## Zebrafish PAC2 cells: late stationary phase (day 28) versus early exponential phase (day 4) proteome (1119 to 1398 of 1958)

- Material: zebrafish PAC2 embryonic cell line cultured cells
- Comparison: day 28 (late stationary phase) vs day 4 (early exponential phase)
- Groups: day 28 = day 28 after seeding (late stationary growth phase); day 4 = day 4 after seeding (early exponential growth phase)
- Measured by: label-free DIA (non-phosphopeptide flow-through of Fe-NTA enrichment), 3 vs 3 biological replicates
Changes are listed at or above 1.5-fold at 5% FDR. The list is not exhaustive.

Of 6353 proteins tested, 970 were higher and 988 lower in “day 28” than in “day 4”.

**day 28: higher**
si:dkey-261m9.12 (Histone H1): 1.9-fold, q=0.01; coq8a (Atypical kinase COQ8A, mitochondrial): 1.9-fold, q=0.008; ppfibp1a (PPFIA-binding protein 1a): 1.9-fold, q=0.006; rin2a (Ras and Rab interactor 2): 1.9-fold, q=0.01; cyp46a1.2 (Cholesterol 24-hydroxylase): 1.9-fold, q=0.004; A0A8M6Z1L0: 1.9-fold, q=0.002; ptpn9a (Tyrosine-protein phosphatase non-receptor type 9): 1.9-fold, q=0.007; siae (Sialate O-acetylesterase precursor): 1.9-fold, q=0.001.
cdc42ep4b (CDC42 effector protein (Rho GTPase-binding) 4b): 1.9-fold, q=0.0003; zdhhc13 (Putative palmitoyltransferase ZDHHC13): 1.9-fold, q=0.01; fam8a1b (Family with sequence similarity 8, member A1): 1.9-fold, q=0.02; adpgk2 (ADP-dependent glucokinase): 1.9-fold, q=0.006; rnf170 (E3 ubiquitin-protein ligase RNF170): 1.9-fold, q=0.007; cnksr1 (Connector enhancer of kinase suppressor of ras 1 isoform X2): 1.9-fold, q=0.005; plxnb2a.3 (Uncharacterized protein isoform X1): 1.9-fold, q=0.03; etfdh (Electron transfer flavoprotein-ubiquinone oxidoreductase): 1.9-fold, q=0.002.
ptk7a (Inactive tyrosine-protein kinase 7a): 1.9-fold, q=0.002; pdk1 (Protein-serine/threonine kinase): 1.9-fold, q=0.004; LOC108181187 (Uncharacterized protein isoform X4): 1.9-fold, q=0.006; mvp (Major vault protein): 1.9-fold, q=0.005; ptprsa (protein-tyrosine-phosphatase): 1.9-fold, q=0.007; wdr62 (WD repeat domain 62): 1.9-fold, q=0.01; fa19b12 (Uncharacterized protein LOC560551): 1.9-fold, q=0.03; tmem167a (Protein kish-A): 1.9-fold, q=0.04.
npm1b (Nucleophosmin): 1.9-fold, q=0.008; cast (Calpastatin): 1.9-fold, q=0.02; stard13a (StAR-related lipid transfer protein 13): 1.9-fold, q=0.0003; ptdss1 (Phosphatidylserine synthase 1): 1.9-fold, q=0.001; lpp (LIM domain containing preferred translocation partner in lipoma): 1.9-fold, q=0.01; poglut1 (Protein O-glucosyltransferase 1 isoform X1): 1.9-fold, q=0.02; si:ch211-285f17.1 (Sickle tail protein homolog isoform X14): 1.9-fold, q=0.02; rasa1b (Ras GTPase-activating protein 1): 1.9-fold, q=0.002.
lrrc58b (Leucine-rich repeat-containing 58b): 1.9-fold, q=0.05; arb2a (Cotranscriptional regulator ARB2A homolog): 1.9-fold, q=0.01; camk2g1 (calcium/calmodulin-dependent protein kinase): 1.9-fold, q=0.0003; hint1 (Histidine triad nucleotide-binding protein 1): 1.9-fold, q=0.002; A0A8M9PBH8: 1.9-fold, q=0.005; anxa2a (Annexin): 1.9-fold, q=0.002; A0A8M1PZ09: 1.9-fold, q=0.006; specc1 (Cytospin-A): 1.9-fold, q=0.003.
itm2ba (Integral membrane protein 2): 1.9-fold, q=0.0009; lgals9l3 (Galectin): 1.9-fold, q=0.0004; A0A8M6Z4S0: 1.9-fold, q=0.05; gdpd1 (Glycerophosphodiester phosphodiesterase domain-containing 1): 1.9-fold, q=0.01; comtb (Catechol O-methyltransferase B): 1.9-fold, q=0.02; A0A8M9QC44: 1.9-fold, q=0.009; si:dkey-4e7.3 (Uncharacterized protein isoform X1): 1.9-fold, q=0.001; cratb (Carnitine O-acetyltransferase b): 1.9-fold, q=0.0007.
tmub1 (Transmembrane and ubiquitin-like domain-containing protein 1): 1.9-fold, q=0.006; sult3st1 (Sulfotransferase): 1.9-fold, q=0.05; colgalt1 (Procollagen galactosyltransferase 1): 1.9-fold, q=0.01; gba1 (Glucosylceramidase): 1.9-fold, q=0.006; prkcaa (Protein kinase C): 1.9-fold, q=0.005; cercam (Cerebral endothelial cell adhesion molecule): 1.9-fold, q=0.01; epb41l3b (Band 4.1-like protein 3b): 1.9-fold, q=0.006; ehd2b (EH domain-containing protein 2b): 1.9-fold, q=0.002.
ptgfrna (Prostaglandin F2 receptor inhibitor): 1.9-fold, q=0.006; A0A8M6YYW5: 1.9-fold, q=0.02; lamp2 (Lysosomal membrane glycoprotein 2): 1.8-fold, q=0.005; gsdmeb (Deafness, autosomal dominant 5): 1.8-fold, q=0.01; ifngr1l (Cytokine receptor family member b13): 1.8-fold, q=0.03; stat5b (Signal transducer and activator of transcription): 1.8-fold, q=0.001; cyb5r3 (NADH-cytochrome b5 reductase): 1.8-fold, q=0.0005; cdh11 (Cadherin 11, osteoblast): 1.8-fold, q=0.0005.
nat8 (Probable N-acetyltransferase camello): 1.8-fold, q=0.005; nr2f2 (COUP transcription factor 2): 1.8-fold, q=0.0007; isoc2 (Isochorismatase domain-containing protein 2): 1.8-fold, q=0.009; si:dkey-24l11.2 (Nucleoporin NUP42): 1.8-fold, q=0.02; h2az2a (Histone H2A.V): 1.8-fold, q=0.001; pdxka (Pyridoxal kinase): 1.8-fold, q=0.006; serpinh1b (Serpin H1): 1.8-fold, q=0.003; haao (3-hydroxyanthranilate 3,4-dioxygenase): 1.8-fold, q=0.04.
casp3a (Caspase-3): 1.8-fold, q=0.0009; fmnl2a (Formin-like protein 2 isoform X5): 1.8-fold, q=0.002; vps8 (Vacuolar protein sorting-associated protein 8 homolog): 1.8-fold, q=0.0007; hephl1a (ferroxidase): 1.8-fold, q=0.01; mccc1 (Methylcrotonoyl-CoA carboxylase subunit alpha, mitochondrial): 1.8-fold, q=0.005; A0A8M6Z281: 1.8-fold, q=0.001; ston1 (General transcription factor IIA, 1-like): 1.8-fold, q=0.004; armc9 (LisH domain-containing protein ARMC9): 1.8-fold, q=0.04.
prkar2aa (cAMP-dependent protein kinase type II-alpha regulatory subunit): 1.8-fold, q=0.002; gm2a (GM2 ganglioside activator): 1.8-fold, q=0.03; kras (small monomeric GTPase): 1.8-fold, q=0.03; echs1 (Enoyl-CoA hydratase, mitochondrial): 1.8-fold, q=0.0009; arl15b (ADP-ribosylation factor-like protein 15): 1.8-fold, q=0.006; serpinb1l1 (Leukocyte elastase inhibitor): 1.8-fold, q=0.001; phaf1 (Phagosome assembly factor 1 isoform X1): 1.8-fold, q=0.03; ldlra (Low density lipoprotein receptor a): 1.8-fold, q=0.001.
zyx (Zyxin): 1.8-fold, q=0.02; cnot6l (CCR4-NOT transcription complex subunit 6-like): 1.8-fold, q=0.02; clybl (Citramalyl-CoA lyase, mitochondrial): 1.8-fold, q=0.004; glb1 (Beta-galactosidase): 1.8-fold, q=0.01; phkb (Phosphorylase b kinase regulatory subunit): 1.8-fold, q=0.02; A0A8M9PCN5: 1.8-fold, q=0.001; si:ch211-288g17.3 (Chromosomal protein D1): 1.8-fold, q=0.0005; si:ch211-236p5.2 (NACHT, LRR and PYD domains-containing protein 3): 1.8-fold, q=0.01.
pdia7 (Protein disulfide-isomerase): 1.8-fold, q=0.005; hspg2 (Basement membrane-specific heparan sulfate proteoglycan core protein isoform X2): 1.8-fold, q=0.0004; A0A8M2BL86: 1.8-fold, q=0.002; hexb (Beta-hexosaminidase): 1.8-fold, q=0.007; map4k3a (Mitogen-activated protein kinase kinase kinase kinase): 1.8-fold, q=0.01; atg9a (Autophagy-related protein 9): 1.8-fold, q=0.02; si:dkey-51e6.1 (14 kDa phosphohistidine phosphatase): 1.8-fold, q=0.002; crata (Carnitine O-acetyltransferase): 1.8-fold, q=0.0007.
pdgfra (Platelet-derived growth factor receptor alpha): 1.8-fold, q=0.001; ephb4a (Ephrin type-B receptor 4a): 1.8-fold, q=0.002; lrrc57 (Leucine-rich repeat-containing protein 57): 1.8-fold, q=0.006; rpe (Ribulose-phosphate 3-epimerase): 1.8-fold, q=0.002; dag1 (Dystroglycan 1): 1.8-fold, q=0.006; rilp (RILP-like protein 2): 1.8-fold, q=0.003; si:ch73-193c12.2 (Si:ch73-193c12.2): 1.8-fold, q=0.04; arsb (Arylsulfatase B): 1.8-fold, q=0.004.
pawr (PRKC apoptosis WT1 regulator protein): 1.8-fold, q=0.001; pcif1 (mRNA (2'-O-methyladenosine-N(6)-)-methyltransferase): 1.8-fold, q=0.01; spina (Spindlin-1): 1.8-fold, q=0.004; trim35-20 (Tripartite motif containing 35-20 isoform 1): 1.8-fold, q=0.02; map2k1 (Dual specificity mitogen-activated protein kinase kinase 1): 1.8-fold, q=0.003; me3 (Malic enzyme): 1.8-fold, q=0.004; magi3a (Membrane-associated guanylate kinase, WW and PDZ domain-containing protein 3): 1.8-fold, q=0.04; txndc12 (Thioredoxin domain-containing protein 12): 1.8-fold, q=0.03.
calm1a (Calmodulin): 1.8-fold, q=0.01; copz2 (Coatomer subunit zeta): 1.8-fold, q=0.01; dock1 (Dedicator of cytokinesis 1): 1.8-fold, q=0.0009; psen2 (Presenilin-2): 1.8-fold, q=0.01; rbfox1 (RNA binding protein fox-1 homolog 1): 1.8-fold, q=0.01; si:ch1073-291c23.2 (Si:ch1073-291c23.2): 1.8-fold, q=0.006; rps6ka1 (Ribosomal protein S6 kinase a, polypeptide 1): 1.8-fold, q=0.02; A0A8M3AWR6: 1.8-fold, q=0.01.
cpvl (Probable serine carboxypeptidase CPVL): 1.8-fold, q=0.006; abcb6a (ATP-binding cassette sub-family B member 6): 1.8-fold, q=0.003; pdcd6 (Programmed cell death protein 6): 1.8-fold, q=0.0005; fap (Fibroblast activation protein, alpha): 1.8-fold, q=0.0004; rps6ka3a (Ribosomal protein S6 kinase): 1.8-fold, q=0.0005; wdfy1 (WD repeat and FYVE domain-containing 1): 1.8-fold, q=0.006; itsn1 (Intersectin-1): 1.8-fold, q=0.001; otub1b (Ubiquitin thioesterase): 1.8-fold, q=0.01.
aldh6a1 (Methylmalonate-semialdehyde/malonate-semialdehyde dehydrogenase [acylating], mitochondrial): 1.8-fold, q=0.0005; cisd1 (CDGSH iron sulfur domain 1): 1.8-fold, q=0.05; rflna (Family with sequence similarity 101, member A): 1.8-fold, q=0.04; si:ch211-198n5.11 (methylcrotonoyl-CoA carboxylase): 1.7-fold, q=0.005.

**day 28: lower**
polr1a (DNA-directed RNA polymerase subunit): 1.9-fold, q=0.001; ppifb (Peptidyl-prolyl cis-trans isomerase): 1.9-fold, q=0.001; ube2e2 (E2 ubiquitin-conjugating enzyme): 1.9-fold, q=0.008; noc2l (Nucleolar complex protein 2 homolog isoform X1): 1.9-fold, q=0.002; wdr46 (WD repeat-containing protein 46): 1.9-fold, q=0.0008; srgap2 (SLIT-ROBO Rho GTPase-activating protein 2): 1.9-fold, q=0.02; ppil3 (Peptidyl-prolyl cis-trans isomerase): 1.9-fold, q=0.002; thumpd3 (THUMP domain-containing protein 3): 1.9-fold, q=0.0008; guf1 (GTP-binding elongation factor GUF1): 1.9-fold, q=0.01; trio (Triple functional domain protein): 1.9-fold, q=0.0004; scyl3 (Protein-associating with the carboxyl-terminal domain of ezrin): 1.9-fold, q=0.004; dclk2a (Serine/threonine-protein kinase DCLK2): 1.9-fold, q=0.001; hltf (Helicase-like transcription factor): 1.9-fold, q=0.009; st3gal5 (Lactosylceramide alpha-2,3-sialyltransferase): 1.9-fold, q=0.01; atic (Bifunctional purine biosynthesis protein ATIC): 1.9-fold, q=0.0005; alkbh8 (tRNA (carboxymethyluridine(34)-5-O)-methyltransferase): 1.9-fold, q=0.01; hsp70l (Heat shock cognate 71 kDa protein): 1.9-fold, q=0.003; polr1e (DNA-directed RNA polymerase I subunit RPA49): 1.9-fold, q=0.008.
slc25a55a (Mitochondrial glutamate carrier 1): 1.9-fold, q=0.005; ipo7 (Importin-7): 1.9-fold, q=0.0008; si:dkey-251i10.3 (Uncharacterized protein isoform X1): 1.9-fold, q=0.0009; sdad1 (Protein SDA1 homolog): 1.9-fold, q=0.001; tnfaip6 (Tumor necrosis factor-inducible gene 6 protein): 1.9-fold, q=0.03; cct8 (T-complex protein 1 subunit theta): 1.9-fold, q=0.002; nrd1a (Nardilysin): 1.9-fold, q=0.002; hprt1 (Hypoxanthine phosphoribosyltransferase): 1.9-fold, q=0.001; pptc7b (Protein phosphatase): 1.9-fold, q=0.05; nol6 (Nucleolar protein 6): 1.9-fold, q=0.0007; bcl2l13 (BCL2-like 13): 1.9-fold, q=0.02; dnaaf10 (Dynein axonemal assembly factor 10): 1.9-fold, q=0.01; eif4g2a (Eukaryotic translation initiation factor 4 gamma 2): 1.9-fold, q=0.001; ndrg3a (Protein NDRG2): 1.9-fold, q=0.005; slc1a4 (Amino acid transporter): 1.9-fold, q=0.03; hars (Histidine--tRNA ligase): 1.9-fold, q=0.0009; spag7 (Sperm-associated antigen 7 homolog): 1.9-fold, q=0.01; uprt (Uracil phosphoribosyltransferase homolog): 1.9-fold, q=0.004.
actr8 (Actin-related protein 8): 1.9-fold, q=0.01; aspg (asparaginase): 1.9-fold, q=0.004; slc7a1b (High affinity cationic amino acid transporter 1b): 1.9-fold, q=0.02; bccip (Protein BCCIP homolog): 1.9-fold, q=0.002; cmss1 (Protein CMSS1): 1.9-fold, q=0.008; srfbp1 (Serum response factor-binding protein 1): 1.9-fold, q=0.001; cd151 (Tetraspanin): 1.9-fold, q=0.002; thop1 (Thimet oligopeptidase): 1.9-fold, q=0.0006; smarca5 (SWI/SNF-related matrix-associated actin-dependent regulator of chromatin subfamily A member 5): 1.9-fold, q=0.0004; lrrc15 (Leucine rich repeat containing 15): 1.9-fold, q=0.001; ccdc25 (Coiled-coil domain-containing protein 25): 1.9-fold, q=0.0006; A0A8M2B4H6: 1.9-fold, q=0.0006; nol8 (Nucleolar protein 8): 1.9-fold, q=0.004; map7d1b (MAP7 domain-containing protein 1b isoform X2): 1.9-fold, q=0.009; synrg (Synergin gamma isoform X7): 1.9-fold, q=0.005; prkg1a (cGMP-dependent protein kinase): 1.9-fold, q=0.003; trmt10a (tRNA methyltransferase 10 homolog A): 1.9-fold, q=0.02; zmp:0000000624 (Protein cholesin isoform X1): 1.9-fold, q=0.004.
tomm40l (Mitochondrial import receptor subunit TOM40B): 1.9-fold, q=0.006; ankle2 (Ankyrin repeat and LEM domain-containing protein 2): 1.8-fold, q=0.008; ENSBTAP00000006167: 1.8-fold, q=0.005; xpot (Exportin-T): 1.8-fold, q=0.0003; A0A8M3B539: 1.8-fold, q=0.0008; smtnl (Actin-binding vascular maintenance protein): 1.8-fold, q=0.007; plxna1b (Plexin-A1): 1.8-fold, q=0.0005; mrpl47 (Large ribosomal subunit protein uL29m): 1.8-fold, q=0.008; timeless (Timeless circadian clock): 1.8-fold, q=0.03; crybg1a (Crystallin beta-gamma domain-containing 1a): 1.8-fold, q=0.006; stxbp2 (Syntaxin-binding protein 2): 1.8-fold, q=0.006; spats2 (Spermatogenesis-associated serine-rich protein 2): 1.8-fold, q=0.003; ruvbl1 (RuvB-like 1): 1.8-fold, q=0.003; nkrf (NF-kappa-B-repressing factor): 1.8-fold, q=0.04; gsr (Glutathione reductase): 1.8-fold, q=0.001; suz12b (Polycomb protein suz12-B): 1.8-fold, q=0.05; psmg2 (Proteasome assembly chaperone 2): 1.8-fold, q=0.0003; arf4b (ADP-ribosylation factor): 1.8-fold, q=0.01.
polr2h (DNA-directed RNA polymerases I, II, and III subunit RPABC3): 1.8-fold, q=0.003; nexn (Nexilin): 1.8-fold, q=0.002; degs1 (Sphingolipid delta(4)-desaturase DES1): 1.8-fold, q=0.001; ddx10 (ATP-dependent RNA helicase): 1.8-fold, q=0.001; spns1 (Protein spinster homolog 1): 1.8-fold, q=0.008; A0A8M9P989: 1.8-fold, q=0.03; heatr1 (HEAT repeat-containing protein 1): 1.8-fold, q=0.0002; A0A8M9Q4D8: 1.8-fold, q=0.01; gcfc2 (Intron Large complex component GCFC2): 1.8-fold, q=0.01; edf1 (Endothelial differentiation-related factor 1 homolog): 1.8-fold, q=0.02; fam136a (Protein FAM136A): 1.8-fold, q=0.03; slc2a1b (Solute carrier family 2 member 1b): 1.8-fold, q=0.006; rab27a (small monomeric GTPase): 1.8-fold, q=0.008; sipa1l3 (Signal-induced proliferation-associated 1-like 3): 1.8-fold, q=0.0009; eef2l2 (Elongation factor 2): 1.8-fold, q=0.002; gpt2 (alanine transaminase): 1.8-fold, q=0.002; A0A8M9Q0W5: 1.8-fold, q=0.009; adssl (Adenylosuccinate synthetase): 1.8-fold, q=0.001.
tbcb (Tbcb protein): 1.8-fold, q=0.001; anapc2 (Anaphase-promoting complex subunit 2): 1.8-fold, q=0.003; kin (DNA/RNA-binding protein KIN17): 1.8-fold, q=0.006; gart (Trifunctional purine biosynthetic protein adenosine-3): 1.8-fold, q=0.001; ftsj3 (pre-rRNA processing protein FTSJ3): 1.8-fold, q=0.0003; mdn1 (Midasin): 1.8-fold, q=0.0006; A0A8M6Z1M3: 1.8-fold, q=0.0007; anp32b (Acidic leucine-rich nuclear phosphoprotein 32 family member): 1.8-fold, q=0.006; utp4 (Cirrhosis, autosomal recessive 1A (Cirhin)): 1.8-fold, q=0.002; fkbp8 (peptidylprolyl isomerase): 1.8-fold, q=0.01; kansl3 (KAT8 regulatory NSL complex subunit 3): 1.8-fold, q=0.01; arhgap46a (Uncharacterized protein isoform X1): 1.8-fold, q=0.003; kiaa0319l (Dyslexia-associated protein KIAA0319-like protein homolog isoform X2): 1.8-fold, q=0.05; hspa14 (Heat shock 70 kDa protein 14): 1.8-fold, q=0.007; raph1b (Ras-associated and pleckstrin homology domains-containing protein 1b isoform 1): 1.8-fold, q=0.01; afg2b (ATPase family gene 2 protein homolog B): 1.8-fold, q=0.0008; agk (Acylglycerol kinase, mitochondrial): 1.8-fold, q=0.0009; atp1b3b (Sodium/potassium-transporting ATPase subunit beta): 1.8-fold, q=0.006.
hspa13 (Heat shock 70 kDa protein 13): 1.8-fold, q=0.002; zyg11 (Protein zyg-11 homolog): 1.8-fold, q=0.004; phospho2 (Phosphatase, orphan 2): 1.8-fold, q=0.002; surf6 (Kynurenine aminotransferase 1): 1.8-fold, q=0.001; mrps30 (39S ribosomal protein S30, mitochondrial): 1.8-fold, q=0.002; A0A8M3AJC2: 1.8-fold, q=0.002; hace1 (E3 ubiquitin-protein ligase HACE1): 1.8-fold, q=0.01; smarcc1a (SWI/SNF complex subunit SMARCC1 isoform X1): 1.8-fold, q=0.004; magoh (Protein mago nashi homolog): 1.8-fold, q=0.01; acsbg2 (Long-chain-fatty-acid--CoA ligase ACSBG2): 1.8-fold, q=0.03; usp4 (Ubiquitin carboxyl-terminal hydrolase 4): 1.8-fold, q=0.001; rbbp7 (Histone-binding protein RBBP7): 1.8-fold, q=0.04; trub2 (Pseudouridylate synthase TRUB2, mitochondrial): 1.8-fold, q=0.003; dhx16 (Pre-mRNA-splicing factor ATP-dependent RNA helicase DHX16): 1.8-fold, q=0.003; etf1b (Eukaryotic peptide chain release factor subunit 1): 1.8-fold, q=0.001; si:ch211-197l9.2 (Microtubule cross-linking factor 2 isoform X1): 1.8-fold, q=0.02; slc4a7 (Anion exchange protein): 1.8-fold, q=0.004; A0A8M6YVB2: 1.8-fold, q=0.05.
ENSBTAP00000018701: 1.8-fold, q=0.002; junbb (Transcription factor JunB): 1.8-fold, q=0.01; pdxdc1 (Pyridoxal-dependent decarboxylase domain-containing protein 1): 1.8-fold, q=0.002; fabp7a (Brain-type fatty acid-binding protein): 1.8-fold, q=0.006; kat7b (Histone acetyltransferase): 1.8-fold, q=0.003; naa40 (N-alpha-acetyltransferase 40): 1.8-fold, q=0.003; osbpl2b (Oxysterol-binding protein): 1.8-fold, q=0.001; snupn (Snurportin-1): 1.8-fold, q=0.02; mrps9 (Small ribosomal subunit protein uS9m): 1.8-fold, q=0.005; srpk1b (non-specific serine/threonine protein kinase): 1.8-fold, q=0.003; mat1a (S-adenosylmethionine synthase): 1.8-fold, q=0.02; pdcd11 (Protein RRP5 homolog): 1.8-fold, q=0.0005; mrpl44 (Large ribosomal subunit protein mL44): 1.7-fold, q=0.008; pgd (6-phosphogluconate dehydrogenase, decarboxylating): 1.7-fold, q=0.0009.